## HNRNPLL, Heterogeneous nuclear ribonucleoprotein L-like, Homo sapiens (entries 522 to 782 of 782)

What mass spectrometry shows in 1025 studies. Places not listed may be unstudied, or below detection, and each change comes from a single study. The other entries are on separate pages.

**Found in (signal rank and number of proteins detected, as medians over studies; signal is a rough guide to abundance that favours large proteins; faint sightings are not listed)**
  glioblastoma tumor: no. 2100 of 3100 (1 study)
  OVCAR-8 cells: no. 3000 of 6300 (2 studies, 2700 to 3300)
  temporal cortex: no. 2600 of 4800 (2 studies, 1700 to 3500)
  subcutaneous adipose tissue: no. 2400 of 3900 (1 study)
  cultured adipocytes: no. 2900 of 6000 (1 study)
  skull bone marrow: no. 2500 of 4300 (1 study)
  placental villi: no. 2100 of 3200 (1 study)
  ECRF24 cells: no. 2200 of 3300 (1 study)
  umbilical vein endothelial cells: no. 2900 of 5900 (3 studies, 2400 to 3500)
  KGN cells: no. 2400 of 4100 (3 studies, 1600 to 2600)
  colorectal tumor: no. 2700 of 5100 (4 studies, 1800 to 4200)
  keratinocytes: no. 2500 of 4200 (5 studies, 1400 to 2900)
  HGEK-16 gingival keratinocytes (Homo sapiens with Aggregatibacter aphrophilus): no. 2200 of 3300 (1 study)
  HGEK-16 gingival keratinocytes (Homo sapiens with Aggregatibacter actinomycetemcomitans): no. 2200 of 3300 (1 study)
  liver: no. 2700 of 4900 (6 studies, 1700 to 3000)
  3D bone model: no. 2200 of 3300 (1 study)
  organotypic epidermis: no. 3200 of 6700 (1 study)
  SK-BR-3 cells: no. 2900 of 5700 (2 studies, 2700 to 3100)
  peripheral blood mononuclear cells: no. 3000 of 6100 (4 studies, 2600 to 3400)
  pancreatic islets: no. 2800 of 5200 (2 studies, 2200 to 3400)
  hematopoietic stem cells: no. 2300 of 3500 (1 study)
  thyroid gland: no. 2500 of 4100 (2 studies, 2100 to 2900)
  bone marrow mesenchymal progenitor cells: no. 2300 of 3500 (1 study)
  MCF10A cells: no. 3200 of 6800 (6 studies, 130 to 3500)
  Ramos cells: no. 2900 of 5500 (4 studies, 1700 to 3900)
  ACHN cells: no. 2300 of 3400 (1 study)
  right atrium: no. 2900 of 5200 (2 studies, 2200 to 3500)
  MDA-MB-231-LM2 cells: no. 3000 of 5600 (1 study)
  neuroepithelial stem cells: no. 2300 of 3200 (1 study)
  Panc 10.05 cells: no. 2900 of 5500 (1 study)
  urinary bladder: no. 2700 of 4600 (1 study)
  kidney tubules: no. 2800 of 5000 (1 study)
  temporal lobe: no. 2500 of 3800 (1 study)
  kidney cortex: no. 3200 of 6200 (1 study)
  olfactory mucosa: no. 2300 of 3300 (1 study)
  synovial fibroblasts: no. 3100 of 6000 (1 study)
  CD8+ CAR-T cells: no. 3200 of 6400 (1 study)
  OVSAHO cells: no. 2900 of 5000 (1 study)
  KURAMOCHI cells: no. 2900 of 5100 (1 study)
  trophoblast stem cells: no. 3000 of 5200 (2 studies, 2100 to 3800)
  skin-derived mast cells: no. 2600 of 4100 (1 study)
  metastatic pancreatic ductal adenocarcinoma tumor: no. 3400 of 7000 (1 study)
  Huh7 xenograft tumor (Homo sapiens with Mus musculus): no. 2700 of 4400 (1 study)
  valve interstitial cells: no. 3600 of 7600 (1 study)
  KG-1 cells: no. 3200 of 6000 (1 study)
  white matter: no. 3500 of 6900 (1 study)
  pleura: no. 3100 of 5500 (1 study)
  143B cells: no. 2800 of 4500 (1 study)
  skin organoid epidermis: no. 3600 of 7100 (1 study)
  macrophages: no. 2600 of 3900 (1 study)
  UT-7 cells: no. 3300 of 5900 (1 study)
  ES-2 cells: no. 3000 of 4800 (1 study)
  cerebral cortex: no. 3400 of 6200 (2 studies, 3000 to 3700)
  OKF6/TERT1 cells: no. 2800 of 4100 (1 study)
  monocyte-derived mature dendritic cells (Homo sapiens with Human alphaherpesvirus 1): no. 2700 of 3900 (1 study)
  HMC3 cells: no. 3900 of 8100 (2 studies, 2800 to 5000)
  AGS cells: no. 3200 of 5300 (3 studies, 930 to 3200)
  left ventricle: no. 3400 of 6200 (3 studies, 1300 to 3500)
  CD4+ CAR-T cells: no. 3200 of 5100 (1 study)
  NALM-6 cells: no. 4000 of 8100 (1 study)
  kidney: no. 3300 of 5400 (2 studies, 2900 to 3600)
  skin: no. 3200 of 5200 (3 studies, 1900 to 3300)
  exocrine pancreas: no. 3400 of 5800 (2 studies, 2600 to 4100)
  kidney tubulointerstitium: no. 3700 of 6800 (1 study)
  anterior lens capsule: no. 3300 of 5500 (1 study)
  hepatocytes: no. 3300 of 5200 (1 study)
  entorhinal cortex: no. 3200 of 4800 (1 study)
  skeletal muscle: no. 3200 of 5100 (1 study)
  bone marrow plasma cells: no. 3500 of 5900 (1 study)
  left atrium: no. 3400 of 5300 (1 study)
  myocardium: no. 3600 of 6000 (1 study)
  intestinal organoid monolayers (Homo sapiens with microbial community): no. 3700 of 6300 (1 study)
  RC-K8 cells: no. 4100 of 7800 (1 study)
  thoracic aorta: no. 3900 of 6800 (1 study)
  bone marrow mesenchymal stromal cells: no. 3600 of 5800 (1 study)
  MFM223 and MDA-MB-231 cells: no. 4000 of 6900 (1 study)
  choroid plexus organoids: no. 3800 of 6300 (1 study)
  CaOV3 cells: no. 3400 of 5000 (1 study)
  interventricular septum: no. 3600 of 5400 (1 study)
  NIH:OVCAR-3 cells: no. 3400 of 4900 (1 study)
  colon goblet cells: no. 4100 of 6800 (1 study)
  HEL cells: no. 3800 of 5500 (1 study)
  VL-17A cells: no. 4000 of 6100 (1 study)
  exocrine pancreas parenchyma: no. 3900 of 5900 (1 study)
  jejunal enteroids: no. 4300 of 6700 (1 study)
  esophagus: no. 4100 of 6000 (1 study)
  jejunal enterocytes: no. 4200 of 6200 (1 study)
  U1 cells (Homo sapiens with Human immunodeficiency virus 1): no. 4500 of 6400 (1 study)
  IMR-90 cells: no. 5000 of 7500 (1 study)

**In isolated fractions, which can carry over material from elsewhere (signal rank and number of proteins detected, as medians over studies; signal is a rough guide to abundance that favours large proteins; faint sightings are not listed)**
  cerebral cortex, sarkosyl-insoluble fraction: no. 190 of 1800 (1 study)
  HL-60 cells, nucleus: no. 230 of 1300 (1 study)
  fibroblasts, nucleus (Homo sapiens with Murine respirovirus): no. 650 of 6600 (1 study)
  fibroblasts, nucleus: no. 680 of 6600 (1 study)
  frontal cortex, sarkosyl-insoluble fraction: no. 450 of 2100 (1 study)
  brain, sarkosyl-insoluble fraction: no. 500 of 2500 (1 study)
  RPE1 cells, DNA-protein cross-links: no. 560 of 2200 (1 study)
  Huh7 cells, nucleus: no. 850 of 4200 (1 study)
  iPSC-derived cortical neurons, insoluble fraction: no. 810 of 3200 (1 study)
  HEK293F cells, nucleus: no. 1000 of 5100 (1 study)
  rhabdomyosarcoma cells, membranes: no. 970 of 4500 (1 study)
  HCT116 cells, nucleus: no. 860 of 3500 (2 studies, 670 to 1100)
  HAP1 cells, nucleus: no. 720 of 2400 (1 study)
  RPE1 cells, chromatin: no. 1100 of 4600 (1 study)
  kidney organoids, cellular fraction: no. 1000 of 4100 (1 study)
  HEK293 cells, chromatin: no. 1100 of 4500 (1 study)
  NCCIT cells, membranes: no. 970 of 3400 (1 study)
  HEK293 cells, Sarkosyl-soluble fraction: no. 1000 of 3300 (1 study)
  SU-DHL-5 cells, chromatin: no. 1000 of 3400 (1 study)
  metastatic melanoma tissue, extracellular vesicles: no. 1400 of 6000 (1 study)
  hippocampus, lysis buffer extract: no. 1200 of 4300 (1 study)
  NGP cells, plasma membrane: no. 1500 of 5500 (1 study)
  naive pluripotent stem cells, chromatin: no. 1500 of 5600 (1 study)
  K562 cells, NP-40-soluble fraction: no. 1600 of 5400 (1 study)
  iPSC-derived cardiac fibroblast matrix, decellularized extracellular matrix: no. 1700 of 5700 (1 study)
  angular gyrus, sarkosyl-insoluble fraction: no. 2000 of 7500 (1 study)
  engineered vascular tissue, ECM-enriched extract (guanidine): no. 2100 of 7800 (1 study)

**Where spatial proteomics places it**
  nucleus: U2OS cells, NCI-H1568 cells, NCI-H1975 cells, NCI-H2009 cells, NCI-H727 cells, Flp-In 293 cells, HEK293 cells
  nucleosol: HCC827 cells, MCF7 cells, NCI-H322 cells

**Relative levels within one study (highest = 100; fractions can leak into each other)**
  biliary tract cancer cell lines 100, pleura cancer cell lines 93, soft tissue cancer cell lines 83, bone cancer cell lines 81, down to kidney cancer cell lines 36
  CAL-51 cells 100, MCF7 cells 80, MDA-MB-157 cells 76, SUM149PT cells 72, down to T47D cells 53
  embryoid bodies 100, induced pluripotent stem cells 75, foreskin fibroblasts 56
  MOLM-13 cells 100, NB4 cells 95, EOL-1 cells 86, MV4-11 cells 81, down to Kasumi-1 cells 5
  A375 cells 100, RPMI-7951 cells 94, G-361 cells 77, SK-MEL-1 cells 72, down to SK-MEL-3 cells 47
  KARPAS-45 cells 100, MOLT-13 cells 97, BE-13 cells 89, DND-41 cells 80, down to NALM-6 cells 4
  embryonic stem cells 100, 2102Ep cells 86, foreskin fibroblasts 28
  HepG2 cells 100, SNU-182 cells 93, Hep3B cells 63, HuH-6 cells 57, down to HuH-1 cells 29
  K562 cells 100, NCI-H2030 cells 66, SK-MEL-2 cells 64, A431 cells 54, down to Jurkat cells 27
  MIA PaCa-2 cells 100, HPAC cells 59, AsPC-1 cells 52, PANC-1 cells 50, down to Panc 10.05 cells 23
  K562 cells 100, HEK293 cells 91, HepG2 cells 78, A549 cells 68, down to U2OS cells 19
  HepG2 cells 100, SNU-182 cells 93, Hep3B cells 63, Huh-6 cells 57, down to HuH-1 cells 29
  fractions of neural stem cells: nucleus 100, whole 44, cytosol 37
  fractions of HEK293T cells: whole 100, microsomes 78, REEP5-positive ER membrane vesicles 48

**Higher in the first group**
  BT-549 triple-negative breast cancer cells vs non-tumorigenic MCF-10A cells — human BT-549 breast cancer cells vs human MCF-10A breast epithelial cells — 1.7-fold (n=9)
  colorectal adenocarcinoma vs matched benign colonic mucosa — colorectal adenocarcinoma tissue of colorectal cancer patients vs colonic mucosa of colorectal cancer patients — 1.7-fold (n=15)
  30 days of differentiation vs undifferentiated stem cells — human neocortex-derived neuroepithelial stem cell cultures — 1.8-fold (n=3)
  embryoid bodies vs iPSCs — embryoid bodies differentiated from human hi12 iPSCs vs human hi12 induced pluripotent stem cells — 1.3-fold (n=3)
  neoplastic parenchyma vs histologically healthy acinar parenchyma — microdissected parenchymal regions of pancreas from pancreatic ductal adenocarcinoma patients — 1.7-fold (n=9)
  USP18 knockout vs wild type, both treated with IFN — human HAP1 cells — 1.6-fold (n=3)
  heat shock vs control — crude chromatin fraction of human HEK293 cells — 2.7-fold (n=3)
  heat shock followed by recovery vs control — crude chromatin fraction of human HEK293 cells — 2.5-fold (n=3)
  day 4 vs day 0 of neuronal differentiation — H9 human embryonic stem cells differentiating into induced neurons by NGN2 induction — 1.4-fold (n=2)
  day 6 vs day 0 of neuronal differentiation — H9 human embryonic stem cells differentiating into induced neurons by NGN2 induction — 1.5-fold (n=2)
  day 8 vs day 0 of neuronal differentiation — H9 human embryonic stem cells differentiating into induced neurons by NGN2 induction — 1.9-fold (n=2)
  day 10 vs day 0 of neuronal differentiation — H9 human embryonic stem cells differentiating into induced neurons by NGN2 induction — 2-fold (n=2)
  day 12 vs day 0 of neuronal differentiation — H9 human embryonic stem cells differentiating into induced neurons by NGN2 induction — 2.1-fold (n=2)
  iPSC 201B7 vs parental dermal fibroblasts — human induced pluripotent stem cells 201B7 vs human dermal fibroblasts HDF1388 in culture — 9-fold (n=3)
  JC polyomavirus infection (day 28) vs mock infection — small extracellular vesicles from the supernatant of human iPSC-derived astrocytes — quantified only in JCPyV D28 (n=4)
  day 7 of neuronal differentiation vs undifferentiated iPSCs — human KOLF2.1J iPSCs differentiated into neurons in culture — 1.5-fold (n=5)
  hepatocellular carcinoma tumor vs adjacent non-tumor tissue — liver tissue from patients with hepatocellular carcinoma — 3.9-fold (n=124)
  apalutamide-resistant vs parental — human LNCaP prostate cancer cells grown as 3D organoids in matrix — 1.6-fold (n=4)
  day 15 of differentiation vs day 0, wild type — human LUHMES cells differentiated towards neurons in culture — 1.8-fold (n=3)
  large cell neuroendocrine carcinoma vs adenocarcinoma — early-stage non-small cell lung cancer tumours — 1.4-fold (n=10)
  classical Hodgkin lymphoma cells vs germinal centre B cells — laser-microdissected cells from FFPE lymph node tissue of a patient with composite lymphoma — 3-fold (n=4, technical repeats)
  classical Hodgkin lymphoma cells vs small lymphocytic lymphoma cells — laser-microdissected cells from FFPE lymph node tissue of a patient with composite lymphoma — 5.4-fold (n=4, technical repeats)
  day 21 neural stem cells vs day 0 iPSCs — 3D neural stem cell spheroids derived from human SBAD2 iPSCs by neural induction vs human SBAD2 induced pluripotent stem cells — 4.5-fold (n=5)
  pancreatoblastoma vs normal — formalin-fixed paraffin-embedded pancreas tissue from people — 2.2-fold (n=9)
  pancreatic ductal adenocarcinoma vs normal — formalin-fixed paraffin-embedded pancreas tissue from people — 2.1-fold (n=9)
  pancreatoblastoma vs acinar cell carcinoma — formalin-fixed paraffin-embedded pancreas tissue from people — 1.8-fold (n=10)
  500 nM brequinar (7 days) vs DMSO — human PaTu-8902 pancreatic cancer cells — 1.5-fold (n=3)
  5 uM brequinar (7 days) vs DMSO — human PaTu-8902 pancreatic cancer cells — 1.8-fold (n=3)
  STAU1 knockdown vs control — human RD embryonal rhabdomyosarcoma cells — 1.6-fold (n=3)
  retinoic acid (7 days) vs vehicle — human SH-SY5Y neuroblastoma cells — 1.9-fold (n=3)
  periprosthetic joint infection vs non-infectious arthroplasty failure — sonicate fluid from arthroplasty components removed at revision surgery from people — 1.7-fold (n=24)

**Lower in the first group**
  PeS-9 (4 µM, 4 h) vs DMSO vehicle — human 22Rv1 prostate cancer cells — 1.6-fold (n=3)
  EBV infection (4 days) vs uninfected — primary B cells isolated from human peripheral blood and cultured — 1.6-fold (n=3)
  EBV infection (7 days) vs uninfected — primary B cells isolated from human peripheral blood and cultured — 2.2-fold (n=3)
  EBV infection (14 days) vs uninfected — primary B cells isolated from human peripheral blood and cultured — 1.8-fold (n=3)
  adipogenic differentiation (14 days) vs undifferentiated — human bone marrow-derived mesenchymal stromal cells expanded in culture — quantified only in MSC (n=5)
  conversion into adipocyte-like cells vs non-converted fibroblasts — normal human dermal fibroblasts cultured in vitro — 7.1-fold (n=6)
  rosiglitazone vs solvent control — adipocytes differentiated in culture from stromal vascular fraction cells of human subcutaneous adipose tissue — 1.8-fold (n=7)
  menadione vs untreated — human DU145 prostate cancer cells — 1.6-fold (n=4)
  Barrett's esophagus vs normal esophagus — esophageal biopsies from humans — 2.6-fold (n=5)
  Alzheimer's disease (Braak 4-6) vs non-demented controls (Braak 0-3) — frontal cortex tissue homogenates from human donors — 1.9-fold (n=30)
  cerebral amyloid angiopathy vs non-demented controls (Braak 0-3) — frontal cortex tissue homogenates from human donors — 3.1-fold (n=5)
  day 12 of hepatogenic differentiation vs day 0 undifferentiated — human induced pluripotent stem cells undergoing hepatogenic differentiation — 1.7-fold (n=4)
  day 12 of HC3X differentiation vs day 0 undifferentiated — human induced pluripotent stem cells undergoing hepatogenic differentiation — 2-fold (n=4)
  day 20 of HC3X differentiation vs day 0 undifferentiated — human induced pluripotent stem cells undergoing hepatogenic differentiation — 3.5-fold (n=4)
  ionizing radiation-induced senescence vs proliferating cells — human hTERT RPE-1 retinal pigment epithelial cells — 1.7-fold (n=4)
  day 40 neurons vs undifferentiated iPSCs — human iPSC-derived NGN2-induced glial-free excitatory neurons (igNeurons) differentiated from iPSCs — 2.7-fold (n=3)
  day 13 of differentiation vs day 0 iPSCs — human Ff-I01 iPSCs differentiated into hepatocyte-like cells in 2D culture — 1.6-fold (n=3)
  day 17 of differentiation vs day 0 iPSCs — human Ff-I01 iPSCs differentiated into hepatocyte-like cells in 2D culture — 2.3-fold (n=2)
  day 21 of differentiation vs day 0 iPSCs — human Ff-I01 iPSCs differentiated into hepatocyte-like cells in 2D culture — 3-fold (n=3)
  chronic BRAF-inhibitor resistant vs parental, both DMSO-treated — human K029A melanoma cells — 1.3-fold (n=3)
  heat shock (0 h recovery) vs mock shock — NP-40-soluble proteins of human K562 cells — 1.5-fold (n=3)
  heat shock (1 h recovery) vs mock shock — NP-40-soluble proteins of human K562 cells — 1.4-fold (n=3)
  heat shock (2 h recovery) vs mock shock — NP-40-soluble proteins of human K562 cells — 1.4-fold (n=3)
  heat shock (3 h recovery) vs mock shock — NP-40-soluble proteins of human K562 cells — 1.4-fold (n=3)
  ATP6V1E1 knockdown vs non-targeting control — lysosomes isolated by Lyso-IP from human K562 CRISPRi cells (total lysosomal extract) — 2.4-fold (n=3)
  NEDD4 siRNA knockdown vs control siRNA — human MDA-MB-231 breast cancer cells — 1.3-fold (n=3)
  palbociclib (7 days) vs DMSO, in serum-containing medium — human MDA-MB-231 breast cancer cells — 1.3-fold (n=2)
  palbociclib (7 days) vs DMSO, serum-free medium for the last 24 h — human MDA-MB-231 breast cancer cells — 1.3-fold (n=3)
  CPYPP (10 µM, 24 h) vs untreated — human MDA-MB-435 cells — 3.8-fold (n=2)
  IGF1 supplementation vs none, day 5 of differentiation — primary human myotubes differentiated in culture from skeletal muscle myoblasts in serum-free medium — 1.7-fold (n=4)
  IGF1 supplementation vs none, day 7 of differentiation — primary human myotubes differentiated in culture from skeletal muscle myoblasts in serum-free medium — 1.6-fold (n=4)
  day 10 vs day 1 of differentiation, with IGF1 — primary human myotubes differentiated in culture from skeletal muscle myoblasts in serum-free medium — 1.7-fold (n=4)
  6 h recovery vs no recovery after 1.75 mM formaldehyde, wild type — DNA-cross-linked proteins purified (PxP) from human RPE1 cells — 2-fold (n=3)
  6 h recovery vs no recovery after 1.75 mM formaldehyde, CSB knockout — DNA-cross-linked proteins purified (PxP) from human RPE1 cells — 3.6-fold (n=3)
  CPSF6 knockdown vs non-silencing control, both at 37 °C — human U-2 OS osteosarcoma cells — quantified only in control 37 °C (n=4)
  CPSF6 knockdown vs non-silencing control, both at 32 °C — human U-2 OS osteosarcoma cells — quantified only in control 32 °C (n=4)
  CPSF6 knockdown vs non-silencing control, both at 39 °C — human U-2 OS osteosarcoma cells — quantified only in control 39 °C (n=4)
  aging vs control — human WI-38 fibroblast cells — 1.8-fold

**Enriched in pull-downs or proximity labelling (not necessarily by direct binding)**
  TCL1A antibody pull-down vs IgG isotype control — immunoprecipitates from human chronic lymphocytic leukemia cells vs immunoprecipitates from human B-cell lysates — quantified only in CLL TCL1A IP (n=3)
  PHB2-BirA*-Flag pull-down vs BirA*-Flag alone — streptavidin pull-downs from human cultured cells expressing BirA*-Flag fusions — 3.7-fold (n=3)
  2'MOE phosphorothioate SSO pull-down vs beads alone — streptavidin bead pull-downs from lysates of differentiated human KM571 muscle cells — quantified only in 2'MOE SSO (n=3)
  tcDNA phosphorothioate SSO pull-down vs beads alone — streptavidin bead pull-downs from lysates of differentiated human KM571 muscle cells — quantified only in tcDNA SSO (n=3)
  tcDNA TSB-C1 pull-down vs beads alone — streptavidin bead pull-downs from lysates of differentiated human KM571 muscle cells — quantified only in tcDNA TSB-C1 (n=3)
  tcDNA TSB-T3 pull-down vs beads alone — streptavidin bead pull-downs from lysates of differentiated human KM571 muscle cells — quantified only in tcDNA TSB-T3 (n=3)
  IQGAP3 promoter region 1 DNA pull-down vs control pull-down — biotinylated DNA pull-downs from nuclear extracts of human glioblastoma stem cells — 5.8-fold (n=2)
  SRBD1-HA pull-down vs parental cells without HA tag — anti-HA pull-downs from formaldehyde-crosslinked human HAP1 cells — 2.8-fold (n=4)
  RBM42-APEX2 pull-down vs parental control without APEX2, both etoposide-treated — streptavidin pull-downs of biotinylated nuclear proteins from human HCT116 cells — 2.5-fold (n=3)
  GATAD1 S102A pull-down vs non-induced control — anti-FLAG pull-downs from human Flp-In T-REx HEK-293 cells expressing BirA-FLAG-GATAD1 — 2.2-fold (n=3)
  BmTyr with Cu labeling vs untransfected — human HEK293T cells, nucleus proximity-labeling samples — quantified only in BmTyr Cu (n=3)
  FLAG-SCRIB pull-down vs control pull-down — anti-FLAG pull-downs from human HEK293T cells — 24-fold (n=9)
  GFP-TRIB2 pull-down vs GFP alone — anti-GFP pull-downs from human HEK293T cells transiently expressing GFP-fusion proteins — 4.8-fold (n=3)
  APEX2-lamin A fusion vs free APEX2 — streptavidin pull-downs of biotinylated proteins from live human HEK293T cells expressing APEX2 constructs — 2.3-fold (n=4)
  single-stranded DNA oligomer 034 pull-down vs beads only — lysates of interferon-treated, differentiated HBV-replicating HepG2H1.3 cells, pulled down with streptavidin beads — 7.4-fold (n=4)
  single-stranded DNA oligomer 035 pull-down vs beads only — lysates of interferon-treated, differentiated HBV-replicating HepG2H1.3 cells, pulled down with streptavidin beads — 6.6-fold (n=4)
  double-stranded DNA oligomer 033 pull-down vs beads only — lysates of interferon-treated, differentiated HBV-replicating HepG2H1.3 cells, pulled down with streptavidin beads — 5.1-fold (n=4)
  HA-tagged IGF2BP2 pull-down vs empty-vector control pull-down, mock-infected — anti-HA pull-downs from human Huh7.5 hepatoma cells — quantified only in IGF2BP2 mock (n=5)
  EV RNA-tagged pull-down vs control, 3 h co-incubation — RNA-binding protein pull-downs from human Jurkat T cells co-incubated with EVs from RBE cells — 3.5-fold (n=3)
  MYB ChIP vs IgG ChIP, both DMSO-treated — ChIP pull-downs of crosslinked chromatin from human Jurkat cells — 12-fold (n=4)
  MYB ChIP vs IgG ChIP, both dTAG-treated — ChIP pull-downs of crosslinked chromatin from human Jurkat cells — 6.3-fold (n=4)
  ERα BAR vs no-primary-antibody control — BAR pull-downs from human MCF7 cells — quantified only in ERα BAR (n=3)
  TRIM24 pull-down vs IgG — RIME pull-downs from human MCF-7 cells — 4.4-fold (n=4)
  ERα pull-down vs IgG, both DMSO-treated — RIME pull-downs from human MCF-7 cells — quantified only in ER DMSO (n=4)
  ERα pull-down vs IgG, both dTRIM24-treated — RIME pull-downs from human MCF-7 cells — quantified only in ER dTRIM24 (n=4)
  anti-ER pull-down vs rabbit IgG, both Nutlin-treated — RIME pull-downs from human MCF7 cells — 16-fold (n=4)
  STAT1-TurboID vs TurboID-GFP, no IFN-α2 — streptavidin pull-downs of biotinylated proteins from human MRC-5/hTERT lung fibroblasts expressing TurboID fusions — quantified only in STAT1 0 min (n=3)
  STAT1-TurboID vs TurboID-GFP, both with IFN-α2 for 20 min — streptavidin pull-downs of biotinylated proteins from human MRC-5/hTERT lung fibroblasts expressing TurboID fusions — quantified only in STAT1 20 min (n=3)
  673A-Ald probe pull-down vs DMSO no-probe control — streptavidin pull-downs from human cells with doxycycline-induced NRAS Q61R expression after 14 days of senescence induction — quantified only in 673A-Ald probe (n=4)
  673A-MA probe pull-down vs DMSO no-probe control — streptavidin pull-downs from human cells with doxycycline-induced NRAS Q61R expression after 14 days of senescence induction — quantified only in 673A-MA probe (n=4)
  GFP-FAM111A wild type with doxycycline vs no doxycycline — GFP-Trap pull-downs from human U2OS cells with doxycycline-inducible GFP-FAM111 constructs — 2.5-fold (n=3)
  GFP-TPX2 pull-down vs GFP alone — anti-GFP pull-downs from human U2OS cells — quantified only in GFP-TPX2 (n=3)

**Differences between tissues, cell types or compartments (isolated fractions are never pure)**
  embryonal carcinoma cells vs foreskin fibroblasts — Homo sapiens — 2.8-fold higher (n=3)
  nucleus vs cytosol, resting cells — Homo sapiens CD4+ T cells — 1.9-fold higher (n=3)
  nucleus vs cytoplasm in mock-infected cells — Homo sapiens cultured cells — 7-fold higher (n=4)
  embryonic stem cells vs foreskin fibroblasts — Homo sapiens — 3.1-fold higher (n=3)
  fibroblasts vs iPSCs — Homo sapiens — 1.3-fold lower (n=3)
  nuclear vs cytoplasmic fraction, mock-infected — Homo sapiens foreskin fibroblasts — 3.5-fold higher (n=3)
  nuclear fraction vs cytoplasmic fraction — Homo sapiens HEK293F cells — 8.6-fold higher (n=4)
  microsomes vs cell lysate — human HEK293T cells expressing cleavable epitope-tagged REEP5 — 1.3-fold lower (n=3)
  hepatic stellate cells vs hepatocytes — Homo sapiens — 3.5-fold higher (n=3)
  HepG2 cells vs PH5CH hepatocytes — Homo sapiens — 2-fold higher (n=3)
  HT-29 cells vs iPSCs — Homo sapiens — 1.5-fold lower (n=3)
  neurites vs somata, wild-type ZNF804A — Homo sapiens iPSC-derived cortical neurons — 1.8-fold lower (n=5)
  CD44-negative GLAST-negative oligodendrocyte-like cells vs CD44-positive GLAST-positive astrocyte-like cells — sorted cells of the IDH1-mutant astrocytoma-derived line LGG275 after growth factor withdrawal — 1.7-fold higher (n=3)
  liver sinusoidal endothelial cells vs hepatocytes — Homo sapiens — 5.3-fold higher (n=3)
  low-density vs normal-density neutrophils, both from G-CSF-treated donors — Homo sapiens — 1.8-fold higher (n=6)
  nucleus vs whole cell input — human neural stem cells — 2.2-fold higher (n=4)
  nucleus vs cytosol — human neural stem cells — 2.6-fold higher (n=4)
  hSYN1::dTomato+ neurons vs SOX2::EGFP+ progenitors at day 40 — Homo sapiens — 1.3-fold higher (n=3)
  regulatory T cells vs conventional CD4+ T cells — Homo sapiens — 1.9-fold higher (n=3)
  RKO cells vs iPSCs — Homo sapiens — 1.7-fold lower (n=3)

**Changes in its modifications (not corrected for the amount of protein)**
  S35 phosphorylation (Q8WVV9): CT45 siRNA vs control siRNA, carboplatin — human 59M ovarian cancer cells — 2.6-fold lower (n=4)
  S35 phosphorylation (Q8WVV9): Salmonella infection (30 min) vs uninfected — human HCT116 cells — 1.7-fold higher (n=3)
  S35 phosphorylation (Q8WVV9): cisplatin for 24 h vs untreated, V5-CT45 cells — human OVCAR5 ovarian cancer cells — quantified only in CT45 cisplatin 24h (n=4)
  S35 phosphorylation (Q8WVV9): USP7 inhibitor (2 h) vs untreated — human retinal pigment epithelial cells — 1.4-fold higher (n=3)
  S35 phosphorylation (Q8WVV9): USP7 inhibitor (4 h) vs untreated — human retinal pigment epithelial cells — 1.9-fold higher (n=2)
  S415 phosphorylation (Q8WVV9): 10% serum (10 min) vs untreated — human DLD-1 cells — 3.8-fold lower (n=4)
  S61 phosphorylation (Q8WVV9): 10% serum (10 min) vs untreated — human cardiac myocytes (HCM) in culture — 2-fold higher (n=4)
  S68 phosphorylation (Q8WVV9): LB-100 (4 µM, 12 h) vs untreated — human SW-480 colorectal adenocarcinoma cells — 2.7-fold higher (n=4)